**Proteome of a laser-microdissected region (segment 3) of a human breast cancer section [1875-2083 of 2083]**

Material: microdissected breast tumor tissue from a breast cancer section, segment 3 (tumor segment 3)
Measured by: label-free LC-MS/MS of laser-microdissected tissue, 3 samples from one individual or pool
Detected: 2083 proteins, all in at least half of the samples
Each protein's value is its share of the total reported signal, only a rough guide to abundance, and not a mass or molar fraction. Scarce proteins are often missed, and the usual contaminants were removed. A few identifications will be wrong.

| rank | symbol | description | share (ppm) | found in |
| --- | --- | --- | --- | --- |
| 1875 | PDCL3 | Phosducin-like protein 3 | 12 | 2/3 |
| 1876 | TAF15 | TATA-binding protein-associated factor 2N | 12 | 3/3 |
| 1877 | NHLRC2 | NHL repeat-containing protein 2 | 12 | 2/3 |
| 1878 | PDLIM2 | PDZ and LIM domain protein 2 | 12 | 2/3 |
| 1879 | TMED3 | Transmembrane emp24 domain-containing protein 3 | 12 | 3/3 |
| 1880 | TCIRG1 | V-type proton ATPase 116 kDa subunit a 3 | 12 | 3/3 |
| 1881 | PNPT1 | Polyribonucleotide nucleotidyltransferase 1, mitochondrial | 12 | 2/3 |
| 1882 | SLK | STE20-like serine/threonine-protein kinase | 11 | 2/3 |
| 1883 | BRCC3 | Lys-63-specific deubiquitinase BRCC36 | 11 | 3/3 |
| 1884 | ESRP1 | Epithelial splicing regulatory protein 1 | 11 | 2/3 |
| 1885 | GOLGA2 | Golgin subfamily A member 2 | 11 | 2/3 |
| 1886 | PBDC1 | Protein PBDC1 | 11 | 2/3 |
| 1887 | PEX19 | Peroxisomal biogenesis factor 19 | 11 | 3/3 |
| 1888 | PIP4K2C | Phosphatidylinositol 5-phosphate 4-kinase type-2 gamma | 11 | 2/3 |
| 1889 | G3BP2 | Ras GTPase-activating protein-binding protein 2 | 11 | 2/3 |
| 1890 | IRGQ | Immunity-related GTPase family Q protein | 11 | 3/3 |
| 1891 | STK39 | STE20/SPS1-related proline-alanine-rich protein kinase | 11 | 2/3 |
| 1892 | CZIB | CXXC motif containing zinc binding protein | 11 | 2/3 |
| 1893 | MPI | Mannose-6-phosphate isomerase | 11 | 3/3 |
| 1894 | RBM47 | RNA-binding protein 47 | 11 | 2/3 |
| 1895 | U2AF1/U2AF1L4 | Splicing factor U2AF 35 kDa subunit | 11 | 2/3 |
| 1896 | MSI2 | RNA-binding protein Musashi homolog 2 | 11 | 2/3 |
| 1897 | FNBP1 | Formin-binding protein 1 | 11 | 2/3 |
| 1898 | ACADS | Short-chain specific acyl-CoA dehydrogenase, mitochondrial | 11 | 3/3 |
| 1899 | ITGAX/ITGAM/ITGAD | Integrin alpha-X | 11 | 3/3 |
| 1900 | PLGRKT | Plasminogen receptor (KT) | 11 | 3/3 |
| 1901 | PTPRCAP | Protein tyrosine phosphatase receptor type C-associated protein | 11 | 2/3 |
| 1902 | MAP2K2 | Dual specificity mitogen-activated protein kinase kinase 2 | 11 | 2/3 |
| 1903 | GIPC1 | PDZ domain-containing protein GIPC1 | 11 | 2/3 |
| 1904 | SNRPA | U1 small nuclear ribonucleoprotein A | 11 | 2/3 |
| 1905 | LAMTOR5 | Ragulator complex protein LAMTOR5 | 10 | 3/3 |
| 1906 | CAB39 | Calcium-binding protein 39 | 10 | 2/3 |
| 1907 | DOCK2 | Dedicator of cytokinesis protein 2 | 10 | 2/3 |
| 1908 | SCUBE2/SCUBE1 | Signal peptide, CUB and EGF-like domain-containing protein 2 | 10 | 3/3 |
| 1909 | NUP54 | Nucleoporin p54 | 10 | 3/3 |
| 1910 | NPLOC4 | Nuclear protein localization protein 4 homolog | 10 | 2/3 |
| 1911 | SLIRP | SRA stem-loop-interacting RNA-binding protein, mitochondrial | 10 | 3/3 |
| 1912 | EIF2A | Eukaryotic translation initiation factor 2A | 10 | 2/3 |
| 1913 | ITGA5 | Integrin alpha-5 | 10 | 3/3 |
| 1914 | CLIP1 | CAP-Gly domain-containing linker protein 1 | 10 | 3/3 |
| 1915 | ADD3 | Gamma-adducin | 10 | 3/3 |
| 1916 | HS1BP3 | HCLS1-binding protein 3 | 10 | 2/3 |
| 1917 | TCOF1 | Treacle protein | 9.9 | 3/3 |
| 1918 | NUDT4/NUDT4B | Diphosphoinositol polyphosphate phosphohydrolase 2 | 9.9 | 3/3 |
| 1919 | UMPS | Uridine 5'-monophosphate synthase | 9.8 | 2/3 |
| 1920 | RAB22A/RAB31 | Ras-related protein Rab-22A | 9.7 | 2/3 |
| 1921 | PGAM5 | Serine/threonine-protein phosphatase PGAM5, mitochondrial | 9.7 | 3/3 |
| 1922 | BAG1 | BAG family molecular chaperone regulator 1 | 9.7 | 2/3 |
| 1923 | NCBP1 | Nuclear cap-binding protein subunit 1 | 9.7 | 2/3 |
| 1924 | TUBB3 | Tubulin beta-3 chain | 9.7 | 2/3 |
| 1925 | ADPGK | ADP-dependent glucokinase | 9.7 | 2/3 |
| 1926 | YTHDF3 | YTH domain-containing family protein 3 | 9.6 | 2/3 |
| 1927 | GLTP | Glycolipid transfer protein | 9.6 | 2/3 |
| 1928 | NDUFA12 | NADH dehydrogenase [ubiquinone] 1 alpha subcomplex subunit 12 | 9.6 | 3/3 |
| 1929 | SEC24A | Protein transport protein Sec24A | 9.6 | 3/3 |
| 1930 | CD46 | Membrane cofactor protein | 9.6 | 2/3 |
| 1931 | ARL1 | ADP-ribosylation factor-like protein 1 | 9.6 | 2/3 |
| 1932 | NDUFV2 | NADH dehydrogenase [ubiquinone] flavoprotein 2, mitochondrial | 9.6 | 3/3 |
| 1933 | CRTAP | Cartilage-associated protein | 9.6 | 3/3 |
| 1934 | CDK2/CDK1/CDK3 | Cyclin-dependent kinase 2 | 9.5 | 2/3 |
| 1935 | PPP6C | Serine/threonine-protein phosphatase 6 catalytic subunit | 9.4 | 3/3 |
| 1936 | PYCR1 | Pyrroline-5-carboxylate reductase 1, mitochondrial | 9.4 | 2/3 |
| 1937 | RAB35 | Ras-related protein Rab-35 | 9.3 | 2/3 |
| 1938 | ARL3 | ADP-ribosylation factor-like protein 3 | 9.2 | 2/3 |
| 1939 | RIC8A | Chaperone Ric-8A | 9.2 | 3/3 |
| 1940 | COPS5 | COP9 signalosome complex subunit 5 | 9.2 | 3/3 |
| 1941 | UBE2H | Ubiquitin-conjugating enzyme E2 H | 9.1 | 2/3 |
| 1942 | GOLPH3 | Golgi phosphoprotein 3 | 9.1 | 2/3 |
| 1943 | EXOC4 | Exocyst complex component 4 | 9 | 2/3 |
| 1944 | CCAR1 | Cell division cycle and apoptosis regulator protein 1 | 9 | 2/3 |
| 1945 | ANXA9 | Annexin A9 | 9 | 2/3 |
| 1946 | ARFGEF2 | Brefeldin A-inhibited guanine nucleotide-exchange protein 2 | 8.9 | 2/3 |
| 1947 | AKAP12 | A-kinase anchor protein 12 | 8.9 | 2/3 |
| 1948 | MMP11 | Stromelysin-3 | 8.9 | 2/3 |
| 1949 | NDUFB3 | NADH dehydrogenase [ubiquinone] 1 beta subcomplex subunit 3 | 8.9 | 2/3 |
| 1950 | ITPK1 | Inositol-tetrakisphosphate 1-kinase | 8.8 | 2/3 |
| 1951 | FXR1 | RNA-binding protein FXR1 | 8.8 | 2/3 |
| 1952 | ACOT7 | Cytosolic acyl coenzyme A thioester hydrolase | 8.8 | 2/3 |
| 1953 | PRXL2A | Peroxiredoxin-like 2A | 8.8 | 2/3 |
| 1954 | CDS2 | Phosphatidate cytidylyltransferase 2 | 8.8 | 3/3 |
| 1955 | BZW2 | eIF5-mimic protein 1 | 8.8 | 2/3 |
| 1956 | RETSAT | All-trans-retinol 13,14-reductase | 8.7 | 2/3 |
| 1957 | TIPRL | TIP41-like protein | 8.7 | 2/3 |
| 1958 | PTP4A2/PTP4A1 | Protein tyrosine phosphatase type IVA 2 | 8.7 | 2/3 |
| 1959 | DRG1 | Developmentally-regulated GTP-binding protein 1 | 8.6 | 2/3 |
| 1960 | MB | Myoglobin | 8.6 | 2/3 |
| 1961 | MPDU1 | Mannose-P-dolichol utilization defect 1 protein | 8.6 | 2/3 |
| 1962 | KIF2A | Kinesin-like protein KIF2A | 8.5 | 2/3 |
| 1963 | UBXN4 | UBX domain-containing protein 4 | 8.5 | 2/3 |
| 1964 | TRAPPC3 | Trafficking protein particle complex subunit 3 | 8.4 | 2/3 |
| 1965 | MYEF2 | Myelin expression factor 2 | 8.4 | 2/3 |
| 1966 | RHOT2 | Mitochondrial Rho GTPase 2 | 8.3 | 3/3 |
| 1967 | GAPVD1 | GTPase-activating protein and VPS9 domain-containing protein 1 | 8.3 | 2/3 |
| 1968 | CHP1 | Calcineurin B homologous protein 1 | 8.3 | 2/3 |
| 1969 | ODR4 | Protein odr-4 homolog | 8.3 | 2/3 |
| 1970 | AP3D1 | AP-3 complex subunit delta-1 | 8.3 | 2/3 |
| 1971 | ACAD9 | Complex I assembly factor ACAD9, mitochondrial | 8.3 | 3/3 |
| 1972 | NAA15 | N-alpha-acetyltransferase 15, NatA auxiliary subunit | 8.2 | 2/3 |
| 1973 | MRI1 | Methylthioribose-1-phosphate isomerase | 8.1 | 3/3 |
| 1974 | ARFGEF1 | Brefeldin A-inhibited guanine nucleotide-exchange protein 1 | 8.1 | 2/3 |
| 1975 | TOMM34 | Mitochondrial import receptor subunit TOM34 | 8 | 2/3 |
| 1976 | STUB1 | E3 ubiquitin-protein ligase CHIP | 8 | 2/3 |
| 1977 | NUDT9 | ADP-ribose pyrophosphatase, mitochondrial | 7.9 | 2/3 |
| 1978 | PDCD10 | Programmed cell death protein 10 | 7.9 | 2/3 |
| 1979 | STX5 | Syntaxin-5 | 7.9 | 2/3 |
| 1980 | STIM1 | Stromal interaction molecule 1 | 7.8 | 2/3 |
| 1981 | SLC27A3 | Long-chain fatty acid transport protein 3 | 7.7 | 3/3 |
| 1982 | ENTPD5 | Nucleoside diphosphate phosphatase ENTPD5 | 7.7 | 2/3 |
| 1983 | STRN | Striatin | 7.7 | 3/3 |
| 1984 | NDRG3 | Protein NDRG3 | 7.6 | 3/3 |
| 1985 | LAMTOR2 | Ragulator complex protein LAMTOR2 | 7.6 | 2/3 |
| 1986 | DAG1 | Dystroglycan 1 | 7.6 | 3/3 |
| 1987 | ARIH1 | E3 ubiquitin-protein ligase ARIH1 | 7.6 | 2/3 |
| 1988 | PRPS2 | Ribose-phosphate pyrophosphokinase 2 | 7.5 | 2/3 |
| 1989 | MYCBP | c-Myc-binding protein | 7.5 | 2/3 |
| 1990 | ITGA11 | Integrin alpha-11 | 7.4 | 2/3 |
| 1991 | AS3MT | Arsenite methyltransferase | 7.4 | 2/3 |
| 1992 | DPM1 | Dolichol-phosphate mannosyltransferase subunit 1 | 7.4 | 2/3 |
| 1993 | CISD2 | CDGSH iron-sulfur domain-containing protein 2 | 7.4 | 2/3 |
| 1994 | GALE | UDP-glucose 4-epimerase | 7.4 | 2/3 |
| 1995 | POFUT1 | GDP-fucose protein O-fucosyltransferase 1 | 7.3 | 2/3 |
| 1996 | POLR2H | DNA-directed RNA polymerases I, II, and III subunit RPABC3 | 7.3 | 2/3 |
| 1997 | PAPSS1 | Bifunctional 3'-phosphoadenosine 5'-phosphosulfate synthase 1 | 7.3 | 2/3 |
| 1998 | FABP3 | Fatty acid-binding protein, heart | 7.2 | 2/3 |
| 1999 | ARF5 | ADP-ribosylation factor 5 | 7.2 | 2/3 |
| 2000 | PITRM1 | Presequence protease, mitochondrial | 7.1 | 2/3 |
| 2001 | EDC4 | Enhancer of mRNA-decapping protein 4 | 7.1 | 3/3 |
| 2002 | POLR2B | DNA-directed RNA polymerase II subunit RPB2 | 7.1 | 2/3 |
| 2003 | TFAM | Transcription factor A, mitochondrial | 7.1 | 2/3 |
| 2004 | FAM98A | Protein FAM98A | 7.1 | 3/3 |
| 2005 | SH3GL1 | Endophilin-A2 | 7 | 2/3 |
| 2006 | SLC27A4 | Long-chain fatty acid transport protein 4 | 6.9 | 2/3 |
| 2007 | CES1 | Liver carboxylesterase 1 | 6.9 | 3/3 |
| 2008 | RMND1 | Required for meiotic nuclear division protein 1 homolog | 6.9 | 2/3 |
| 2009 | COPS7A | COP9 signalosome complex subunit 7a | 6.9 | 2/3 |
| 2010 | PTRHD1 | Putative peptidyl-tRNA hydrolase PTRHD1 | 6.9 | 3/3 |
| 2011 | TOR1AIP2 | Torsin-1A-interacting protein 2 | 6.8 | 2/3 |
| 2012 | NUDT2 | Bis(5'-nucleosyl)-tetraphosphatase [asymmetrical] | 6.8 | 2/3 |
| 2013 | MAP2K3 | Dual specificity mitogen-activated protein kinase kinase 3 | 6.8 | 3/3 |
| 2014 | GUSB | Beta-glucuronidase | 6.7 | 2/3 |
| 2015 | ALDH4A1 | Delta-1-pyrroline-5-carboxylate dehydrogenase, mitochondrial | 6.7 | 2/3 |
| 2016 | TCEAL6/TCEAL3/TCEAL5 | Transcription elongation factor A protein-like 6 | 6.7 | 3/3 |
| 2017 | RETREG3 | Reticulophagy regulator 3 | 6.6 | 2/3 |
| 2018 | UBQLN2 | Ubiquilin-2 | 6.6 | 2/3 |
| 2019 | CUTA | Protein CutA | 6.6 | 2/3 |
| 2020 | SLC25A10 | Mitochondrial dicarboxylate carrier | 6.6 | 2/3 |
| 2021 | CSNK1A1/CSNK1A1L | Casein kinase I isoform alpha | 6.6 | 2/3 |
| 2022 | NDRG2 | Protein NDRG2 | 6.6 | 2/3 |
| 2023 | BPNT2 | Golgi-resident adenosine 3',5'-bisphosphate 3'-phosphatase | 6.6 | 2/3 |
| 2024 | RRAGA/RRAGB | Ras-related GTP-binding protein A | 6.5 | 3/3 |
| 2025 | HDGFL2 | Hepatoma-derived growth factor-related protein 2 | 6.5 | 2/3 |
| 2026 | DHRS2 | Dehydrogenase/reductase SDR family member 2, mitochondrial | 6.5 | 2/3 |
| 2027 | PXDN | Peroxidasin homolog | 6.4 | 2/3 |
| 2028 | LAMTOR3 | Ragulator complex protein LAMTOR3 | 6.4 | 2/3 |
| 2029 | P4HA2 | Prolyl 4-hydroxylase subunit alpha-2 | 6.4 | 2/3 |
| 2030 | CKAP5 | Cytoskeleton-associated protein 5 | 6.4 | 2/3 |
| 2031 | CASP3 | Caspase-3 | 6.3 | 2/3 |
| 2032 | ENAH | Protein enabled homolog | 6.3 | 2/3 |
| 2033 | PRKCB/PRKCA | Protein kinase C beta type | 6.2 | 2/3 |
| 2034 | IRF9 | Interferon regulatory factor 9 | 6.2 | 2/3 |
| 2035 | ERLIN1 | Erlin-1 | 6.2 | 2/3 |
| 2036 | ELMOD2 | ELMO domain-containing protein 2 | 6.1 | 2/3 |
| 2037 | KIAA1217 | Sickle tail protein homolog | 6.1 | 2/3 |
| 2038 | IL6ST | Interleukin-6 receptor subunit beta | 6 | 2/3 |
| 2039 | MAPK13 | Mitogen-activated protein kinase 13 | 5.9 | 2/3 |
| 2040 | MAPT | Microtubule-associated protein tau | 5.9 | 2/3 |
| 2041 | FECH | Ferrochelatase, mitochondrial | 5.8 | 2/3 |
| 2042 | KANK2/KANK1 | KN motif and ankyrin repeat domain-containing protein 2 | 5.6 | 2/3 |
| 2043 | HERC6 | Probable E3 ubiquitin-protein ligase HERC6 | 5.6 | 2/3 |
| 2044 | MAPK14 | Mitogen-activated protein kinase 14 | 5.6 | 2/3 |
| 2045 | OVCA2 | Esterase OVCA2 | 5.6 | 2/3 |
| 2046 | TRPS1 | Zinc finger transcription factor Trps1 | 5.5 | 2/3 |
| 2047 | NUDT12 | NAD-capped RNA hydrolase NUDT12 | 5.5 | 2/3 |
| 2048 | RPL22L1 | Ribosomal protein eL22-like | 5.5 | 2/3 |
| 2049 | CNBP | CCHC-type zinc finger nucleic acid binding protein | 5.5 | 2/3 |
| 2050 | ABCF2 | ATP-binding cassette sub-family F member 2 | 5.3 | 3/3 |
| 2051 | GATA3 | Trans-acting T-cell-specific transcription factor GATA-3 | 5.3 | 2/3 |
| 2052 | PTGS1 | Prostaglandin G/H synthase 1 | 5.1 | 3/3 |
| 2053 | PMPCA | Mitochondrial-processing peptidase subunit alpha | 5.1 | 2/3 |
| 2054 | DTX3L | E3 ubiquitin-protein ligase DTX3L | 5 | 2/3 |
| 2055 | HMGCL | Hydroxymethylglutaryl-CoA lyase, mitochondrial | 4.9 | 2/3 |
| 2056 | APPL2 | DCC-interacting protein 13-beta | 4.8 | 2/3 |
| 2057 | ACSS2 | Acetyl-coenzyme A synthetase, cytoplasmic | 4.8 | 2/3 |
| 2058 | CRYBG1 | Beta/gamma crystallin domain-containing protein 1 | 4.8 | 3/3 |
| 2059 | STK10 | Serine/threonine-protein kinase 10 | 4.7 | 2/3 |
| 2060 | PDS5A | Sister chromatid cohesion protein PDS5 homolog A | 4.6 | 2/3 |
| 2061 | PLEKHF2 | Pleckstrin homology domain-containing family F member 2 | 4.6 | 2/3 |
| 2062 | VPS16 | Vacuolar protein sorting-associated protein 16 homolog | 4.5 | 2/3 |
| 2063 | AGL | Glycogen debranching enzyme | 4.5 | 2/3 |
| 2064 | ISYNA1 | Inositol-3-phosphate synthase 1 | 4.5 | 2/3 |
| 2065 | PPP2R5A | Serine/threonine-protein phosphatase 2A 56 kDa regulatory subunit alpha isoform | 4.4 | 2/3 |
| 2066 | PTRH2 | Peptidyl-tRNA hydrolase 2, mitochondrial | 4.4 | 3/3 |
| 2067 | WDR77 | Methylosome protein WDR77 | 4.4 | 2/3 |
| 2068 | ARHGEF2 | Rho guanine nucleotide exchange factor 2 | 4.2 | 2/3 |
| 2069 | CBX5 | Chromobox protein homolog 5 | 4 | 2/3 |
| 2070 | USP39 | Ubiquitin carboxyl-terminal hydrolase 39 | 4 | 2/3 |
| 2071 | UFSP2 | Ufm1-specific protease 2 | 3.8 | 2/3 |
| 2072 | EVPL | Envoplakin | 3.7 | 3/3 |
| 2073 | HEXIM1 | Protein HEXIM1 | 3.5 | 2/3 |
| 2074 | SAMD9 | Sterile alpha motif domain-containing protein 9 | 3.3 | 2/3 |
| 2075 | HMOX1 | Heme oxygenase 1 | 3.3 | 3/3 |
| 2076 | STRN3 | Striatin-3 | 2.8 | 2/3 |
| 2077 | MLF2 | Myeloid leukemia factor 2 | 2.7 | 2/3 |
| 2078 | GBP4/GBP7 | Guanylate-binding protein 4 | 2.5 | 2/3 |
| 2079 | EPS8L1 | Epidermal growth factor receptor kinase substrate 8-like protein 1 | 2 | 2/3 |
| 2080 | ATP6V0A1 | V-type proton ATPase 116 kDa subunit a 1 | 2 | 2/3 |
| 2081 | SCGB1D2 | Secretoglobin family 1D member 2 | 1.6 | 2/3 |
| 2082 | IVL | Involucrin | 0.74 | 2/3 |
| 2083 | SERPINB5 | Serpin B5 | 0.29 | 2/3 |